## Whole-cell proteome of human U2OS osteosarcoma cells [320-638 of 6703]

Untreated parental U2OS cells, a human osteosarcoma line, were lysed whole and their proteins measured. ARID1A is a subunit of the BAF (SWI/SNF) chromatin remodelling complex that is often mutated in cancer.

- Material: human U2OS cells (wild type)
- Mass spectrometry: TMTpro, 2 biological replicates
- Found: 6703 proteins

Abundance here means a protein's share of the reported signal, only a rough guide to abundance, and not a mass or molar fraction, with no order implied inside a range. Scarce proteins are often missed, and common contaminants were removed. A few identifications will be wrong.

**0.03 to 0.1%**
ABCE1 (ATP-binding cassette sub-family E member 1); ABCF1 (ATP-binding cassette sub-family F member 1); ACIN1 (Apoptotic chromatin condensation inducer in the nucleus); ACTR3 (Actin-related protein 3); ADH5 (Alcohol dehydrogenase class-3); AFDN (Afadin); AFG3L2 (Mitochondrial inner membrane m-AAA protease component AFG3L2); AIMP1 (Aminoacyl tRNA synthase complex-interacting multifunctional protein 1); ALDH1B1 (Aldehyde dehydrogenase X, mitochondrial); ALDH9A1 (4-trimethylaminobutyraldehyde dehydrogenase); ANP32E (Acidic leucine-rich nuclear phosphoprotein 32 family member E); AP1B1 (AP-1 complex subunit beta-1); AP1G1 (AP-1 complex subunit gamma-1); AP2A1 (AP-2 complex subunit alpha-1); AP2M1 (AP-2 complex subunit mu); AP3B1 (AP-3 complex subunit beta-1); API5 (Apoptosis inhibitor 5); APMAP (Adipocyte plasma membrane-associated protein); ARPC2 (Actin-related protein 2/3 complex subunit 2); ASNS (Asparagine synthetase [glutamine-hydrolyzing]); ASPH (Aspartyl/asparaginyl beta-hydroxylase); ATL3 (Atlastin-3); ATP1A1 (Sodium/potassium-transporting ATPase subunit alpha-1).
ATP2A2 (Sarcoplasmic/endoplasmic reticulum calcium ATPase 2); ATP5F1C (ATP synthase F(1) complex subunit gamma, mitochondrial); ATP5PD (ATP synthase peripheral stalk subunit d, mitochondrial); ATP6V1A (V-type proton ATPase catalytic subunit A); BAG2 (BAG family molecular chaperone regulator 2); BAZ1B (Tyrosine-protein kinase BAZ1B); BCAT1 (Branched-chain-amino-acid aminotransferase, cytosolic); BZW1 (eIF5-mimic protein 2); CALM3 (Calmodulin-3); CALU (Calumenin); CAPZB (F-actin-capping protein subunit beta); CARS1 (Cysteine--tRNA ligase, cytoplasmic); CASK (Peripheral plasma membrane protein CASK); CAST (Calpastatin); CAVIN1 (Caveolae-associated protein 1); CCAR2 (Cell cycle and apoptosis regulator protein 2); CDH2 (Cadherin-2); CENPF (Centromere protein F); CFL2 (Cofilin-2); CHD4 (Chromodomain-helicase-DNA-binding protein 4); CNN2 (Calponin-2); CNN3 (Calponin-3); CNOT1 (CCR4-NOT transcription complex subunit 1).
CNP (2',3'-cyclic-nucleotide 3'-phosphodiesterase); COPB2 (Coatomer subunit beta'); CPSF1 (Cleavage and polyadenylation specificity factor subunit 1); CRKL (Crk-like protein); CTPS1 (CTP synthase 1); CUL4B (Cullin-4B); CYB5R3 (NADH-cytochrome b5 reductase 3); DARS1 (Aspartate--tRNA ligase, cytoplasmic); DCTN2 (Dynactin subunit 2); DDX17 (Probable ATP-dependent RNA helicase DDX17); DDX18 (ATP-dependent RNA helicase DDX18); DHX15 (ATP-dependent RNA helicase DHX15); DHX30 (ATP-dependent RNA helicase DHX30); DIAPH1 (Protein diaphanous homolog 1); DIS3 (Exosome complex exonuclease RRP44); DLAT (Dihydrolipoyllysine-residue acetyltransferase component of pyruvate dehydrogenase complex, mitochondrial); DNAJA1 (DnaJ homolog subfamily A member 1); DNAJA2 (DnaJ homolog subfamily A member 2); DNAJC13 (DnaJ homolog subfamily C member 13); DNAJC7 (DnaJ homolog subfamily C member 7); DNM1L (Dynamin-1-like protein); DNMT1 (DNA (cytosine-5)-methyltransferase 1); DPP3 (Dipeptidyl peptidase 3).
DPYSL2 (Dihydropyrimidinase-related protein 2); DPYSL3 (Dihydropyrimidinase-related protein 3); DYNC1LI1 (Cytoplasmic dynein 1 light intermediate chain 1); DYSF (Dysferlin); ECHS1 (Enoyl-CoA hydratase, mitochondrial); EEF1B2 (Elongation factor 1-beta); EHD1 (EH domain-containing protein 1); EHD4 (EH domain-containing protein 4); EIF2A (Eukaryotic translation initiation factor 2A); EIF2S1 (Eukaryotic translation initiation factor 2 subunit 1); EIF3B (Eukaryotic translation initiation factor 3 subunit B); EIF3C (Eukaryotic translation initiation factor 3 subunit C); EIF3E (Eukaryotic translation initiation factor 3 subunit E); EIF3L (Eukaryotic translation initiation factor 3 subunit L); EIF4A1 (Eukaryotic initiation factor 4A-I); EPB41L3 (Band 4.1-like protein 3); EPHX1 (Epoxide hydrolase 1); EPS15 (Epidermal growth factor receptor substrate 15); ERAP1 (Endoplasmic reticulum aminopeptidase 1); ERP29 (Endoplasmic reticulum resident protein 29); ETF1 (Eukaryotic peptide chain release factor subunit 1); EXOC5 (Exocyst complex component 5); EXOC7 (Exocyst complex component 7).
FANCI (Fanconi anemia group I protein); FH (Fumarate hydratase, mitochondrial); FHL2 (Four and a half LIM domains protein 2); FKBP10 (Peptidyl-prolyl cis-trans isomerase FKBP10); FLII (Protein flightless-1 homolog); FLOT2 (Flotillin-2); FRYL (Protein furry homolog-like); FUBP1 (Far upstream element-binding protein 1); GALNT2 (Polypeptide N-acetylgalactosaminyltransferase 2); GBF1 (Golgi-specific brefeldin A-resistance guanine nucleotide exchange factor 1); GDI2 (Rab GDP dissociation inhibitor beta); GEMIN5 (Gem-associated protein 5); GFPT1 (Glutamine--fructose-6-phosphate aminotransferase [isomerizing] 1); GLO1 (Lactoylglutathione lyase); GLS (Glutaminase kidney isoform, mitochondrial); GMPS (GMP synthase [glutamine-hydrolyzing]); GOLGA4 (Golgin subfamily A member 4); GOT1 (Aspartate aminotransferase, cytoplasmic); GSN (Gelsolin); H1-0 (Histone H1.0); H1-1 (Histone H1.1); H1-10 (Histone H1.10); HADHB (Trifunctional enzyme subunit beta, mitochondrial).
HDGF (Hepatoma-derived growth factor); HNRNPA1 (Heterogeneous nuclear ribonucleoprotein A1); HNRNPD (Heterogeneous nuclear ribonucleoprotein D0); HNRNPF (Heterogeneous nuclear ribonucleoprotein F); HNRNPH1 (Heterogeneous nuclear ribonucleoprotein H); HNRNPH3 (Heterogeneous nuclear ribonucleoprotein H3); HNRNPL (Heterogeneous nuclear ribonucleoprotein L); HNRNPUL1 (Heterogeneous nuclear ribonucleoprotein U-like protein 1); HNRNPUL2 (Heterogeneous nuclear ribonucleoprotein U-like protein 2); HP1BP3 (Heterochromatin protein 1-binding protein 3); HSD17B11 (Estradiol 17-beta-dehydrogenase 11); HSD17B4 (Peroxisomal multifunctional enzyme type 2); HSP90AA1 (Heat shock protein HSP 90-alpha); HSPA1B (Heat shock 70 kDa protein 1B); HSPE1 (10 kDa heat shock protein, mitochondrial); IDE (Insulin-degrading enzyme); IDH1 (Isocitrate dehydrogenase [NADP] cytoplasmic); IL18 (Interleukin-18); ILK (Scaffold protein ILK); INF2 (Inverted formin-2); KARS1 (Lysine--tRNA ligase); KIF4A (Chromosome-associated kinesin KIF4A); KIF5B (Kinesin-1 heavy chain).
KNTC1 (Kinetochore-associated protein 1); KPNA2 (Importin subunit alpha-1); LARP1 (La-related protein 1); LASP1 (LIM and SH3 domain protein 1); LIMA1 (LIM domain and actin-binding protein 1); LMCD1 (LIM and cysteine-rich domains protein 1); LMNB2 (Lamin-B2); LRPAP1 (Alpha-2-macroglobulin receptor-associated protein); LSS (Lanosterol synthase); LTA4H (Leukotriene A-4 hydrolase); MARS1 (Methionine--tRNA ligase, cytoplasmic); MCM5 (DNA replication licensing factor MCM5); MCM6 (DNA replication licensing factor MCM6); MCM7 (DNA replication licensing factor MCM7); MLEC (Malectin); MTHFD1L (Monofunctional C1-tetrahydrofolate synthase, mitochondrial); MTOR (Serine/threonine-protein kinase mTOR); MYBBP1A (Myb-binding protein 1A); MYL6 (Myosin light polypeptide 6); MYO6 (Unconventional myosin-VI); NAMPT (Nicotinamide phosphoribosyltransferase); NAP1L1 (Nucleosome assembly protein 1-like 1); NAT10 (RNA cytidine acetyltransferase).
NCAPG (Condensin complex subunit 3); NCAPH (Condensin complex subunit 2); NEXN (Nexilin); NLN (Neurolysin, mitochondrial); NNMT (Nicotinamide N-methyltransferase); NONO (Non-POU domain-containing octamer-binding protein); NPLOC4 (Nuclear protein localization protein 4 homolog); NRDC (Nardilysin); NUDC (Nuclear migration protein nudC); NUP133 (Nuclear pore complex protein Nup133); NUP155 (Nuclear pore complex protein Nup155); NUP205 (Nuclear pore complex protein Nup205); NUP214 (Nuclear pore complex protein Nup214); OAT (Ornithine aminotransferase, mitochondrial); OCIAD2 (OCIA domain-containing protein 2); OLA1 (Obg-like ATPase 1); OPA1 (Dynamin-like GTPase OPA1, mitochondrial); P4HA1 (Prolyl 4-hydroxylase subunit alpha-1); PABPC4 (Polyadenylate-binding protein 4); PAGE2 (P antigen family member 2); PAK2 (Serine/threonine-protein kinase PAK 2); PALLD (Palladin); PDLIM7 (PDZ and LIM domain protein 7).
PDS5B (Sister chromatid cohesion protein PDS5 homolog B); PHB1 (Prohibitin 1); PIK3C2A (Phosphatidylinositol 4-phosphate 3-kinase C2 domain-containing subunit alpha); PLOD1 (Procollagen-lysine,2-oxoglutarate 5-dioxygenase 1); PLS3 (Plastin-3); PLXNB2 (Plexin-B2); PNPT1 (Polyribonucleotide nucleotidyltransferase 1, mitochondrial); POLR2B (DNA-directed RNA polymerase II subunit RPB2); PPA1 (Inorganic pyrophosphatase); PPP2R1A (Serine/threonine-protein phosphatase 2A 65 kDa regulatory subunit A alpha isoform); PRDX5 (Peroxiredoxin-5, mitochondrial); PRKCSH (Glucosidase 2 subunit beta); PRRC2C (Protein PRRC2C); PSAP (Prosaposin); PSMA7 (Proteasome subunit alpha type-7); PSMC6 (26S proteasome regulatory subunit 10B); PSMD12 (26S proteasome non-ATPase regulatory subunit 12); PSMD3 (26S proteasome non-ATPase regulatory subunit 3); PSMD4 (26S proteasome non-ATPase regulatory subunit 4); PSME1 (Proteasome activator complex subunit 1); PTBP1 (Polypyrimidine tract-binding protein 1); PTK7 (Inactive tyrosine-protein kinase 7); PTMS (Parathymosin).
PUF60 (Poly(U)-binding-splicing factor PUF60); PYGB (Glycogen phosphorylase, brain form); RAB10 (Ras-related protein Rab-10); RAB18 (Ras-related protein Rab-18); RAB7A (Ras-related protein Rab-7a); RAD50 (DNA repair protein RAD50); RAI14 (Ankycorbin); RAN (GTP-binding nuclear protein Ran); RBM12 (RNA-binding protein 12); RBM14 (RNA-binding protein 14); RBP1 (Retinol-binding protein 1); RCC2 (Protein RCC2); RDX (Radixin); RECQL (ATP-dependent DNA helicase Q1); REXO2 (Oligoribonuclease, mitochondrial); RNMT (mRNA cap guanine-N(7) methyltransferase); ROCK2 (Rho-associated protein kinase 2); RPA1 (Replication protein A 70 kDa DNA-binding subunit); RPL10 (Large ribosomal subunit protein uL16); RPL10A (Large ribosomal subunit protein uL1); RPL11 (Large ribosomal subunit protein uL5); RPL13A (Large ribosomal subunit protein uL13); RPL18 (Large ribosomal subunit protein eL18).
RPL23 (Large ribosomal subunit protein uL14); RPL24 (Large ribosomal subunit protein eL24); RPL28 (Large ribosomal subunit protein eL28); RPL5 (Large ribosomal subunit protein uL18); RPS10 (Small ribosomal subunit protein eS10); RPS11 (Small ribosomal subunit protein uS17); RPS13 (Small ribosomal subunit protein uS15); RPS16 (Small ribosomal subunit protein uS9); RPS17 (Small ribosomal subunit protein eS17); RPS25 (Small ribosomal subunit protein eS25); RPS5 (Small ribosomal subunit protein uS7); RPS8 (Small ribosomal subunit protein eS8); RPS9 (Small ribosomal subunit protein uS4); RPSA (Small ribosomal subunit protein uS2); RRM1 (Ribonucleoside-diphosphate reductase large subunit); RRP12 (RRP12-like protein); RSL1D1 (Ribosomal L1 domain-containing protein 1); RSU1 (Ras suppressor protein 1); RTN4 (Reticulon-4); RUVBL1 (RuvB-like 1); RUVBL2 (RuvB-like 2); SACS (Sacsin); SCRIB (Protein scribble homolog).
SEC24C (Protein transport protein Sec24C); SEPTIN2 (Septin-2); SEPTIN7 (Septin-7); SET (Protein SET); SF3B2 (Splicing factor 3B subunit 2); SFN (14-3-3 protein sigma); SHMT2 (Serine hydroxymethyltransferase, mitochondrial); SIN3A (Paired amphipathic helix protein Sin3a); SKIC3 (Superkiller complex protein 3); SLC25A13 (Electrogenic aspartate/glutamate antiporter SLC25A13, mitochondrial); SLTM (SAFB-like transcription modulator); SMARCA5 (SWI/SNF-related matrix-associated actin-dependent regulator of chromatin subfamily A member 5); SON (Protein SON); SRP54 (Signal recognition particle subunit SRP54); SRP68 (Signal recognition particle subunit SRP68); SRP72 (Signal recognition particle subunit SRP72); SRSF1 (Serine/arginine-rich splicing factor 1); SSRP1 (FACT complex subunit SSRP1); STAT1 (Signal transducer and activator of transcription 1-alpha/beta); STAT3 (Signal transducer and activator of transcription 3); STAU1 (Double-stranded RNA-binding protein Staufen homolog 1); STOML2 (Stomatin-like protein 2, mitochondrial); STRAP (Serine-threonine kinase receptor-associated protein).
SUB1 (Activated RNA polymerase II transcriptional coactivator p15); SUCLG2 (Succinate--CoA ligase [GDP-forming] subunit beta, mitochondrial); SUGP2 (SURP and G-patch domain-containing protein 2); TARDBP (TAR DNA-binding protein 43); TGM2 (Protein-glutamine gamma-glutamyltransferase 2); TJP1 (Tight junction protein 1); TJP2 (Tight junction protein 2); TKT (Transketolase); TMOD3 (Tropomodulin-3); TMX3 (Protein disulfide-isomerase TMX3); TNKS1BP1 (182 kDa tankyrase-1-binding protein); TOP1 (DNA topoisomerase 1); TPI1 (Triosephosphate isomerase); TPP2 (Tripeptidyl-peptidase 2); TRIO (Triple functional domain protein); TRIP12 (E3 ubiquitin-protein ligase TRIP12); TRMT10C (tRNA methyltransferase 10 homolog C); TRRAP (Transformation/transcription domain-associated protein); TUBA4A (Tubulin alpha-4A chain); TUFM (Elongation factor Tu, mitochondrial); TXLNA (Alpha-taxilin); TXNDC5 (Thioredoxin domain-containing protein 5); TXNRD1 (Thioredoxin reductase 1, cytoplasmic).
UBA2 (SUMO-activating enzyme subunit 2); UBR5 (E3 ubiquitin-protein ligase UBR5); UGDH (UDP-glucose 6-dehydrogenase); USP15 (Ubiquitin carboxyl-terminal hydrolase 15); USP5 (Ubiquitin carboxyl-terminal hydrolase 5); UTP14A (U3 small nucleolar RNA-associated protein 14 homolog A); UTP20 (Small subunit processome component 20 homolog); VPS35 (Vacuolar protein sorting-associated protein 35); WAPL (Wings apart-like protein homolog); WFS1 (Wolframin); XPNPEP1 (Xaa-Pro aminopeptidase 1); XPO7 (Exportin-7); XPOT (Exportin-T); XRN2 (5'-3' exoribonuclease 2); YLPM1 (YLP motif-containing protein 1); YWHAB (14-3-3 protein beta/alpha); YWHAH (14-3-3 protein eta); ZFR (Zinc finger RNA-binding protein); ZNF638 (Zinc finger protein 638); ZYX (Zyxin).